Title: Mineralocorticoid receptor (Nr3c2) in Mus musculus

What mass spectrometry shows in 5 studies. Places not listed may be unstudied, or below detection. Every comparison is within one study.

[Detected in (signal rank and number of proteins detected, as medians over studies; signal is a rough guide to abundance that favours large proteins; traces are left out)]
• colon epithelial cells [no. 4900 of 7300 (2 studies, 4800 to 5000)]

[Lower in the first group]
• wild-type C. rodentium-attached cells (6 dpi) vs uninfected, in EpCAM+ colonic epithelial cells sorted from distal colon of C57BL/6 mice: 1.4x (n=3)

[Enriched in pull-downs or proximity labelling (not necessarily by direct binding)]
• GR ChIP vs IgG ChIP, low-fat diet, in anti-GR chromatin pull-downs from liver of mice on a low-fat diet vs anti-IgG chromatin pull-downs from liver of mice on a low-fat diet: quantified only in LF GR (n=3)
• GR ChIP vs IgG ChIP, high-fat diet, in anti-GR chromatin pull-downs from liver of mice on a high-fat diet vs anti-IgG chromatin pull-downs from liver of mice on a high-fat diet: quantified only in HF GR (n=3)
• PROX1 pull-down vs control IgG, in anti-PROX1 and control IgG chromatin pull-downs from crosslinked nuclear extracts of liver of adult C57BL/6N mice: quantified only in PROX1 (n=4)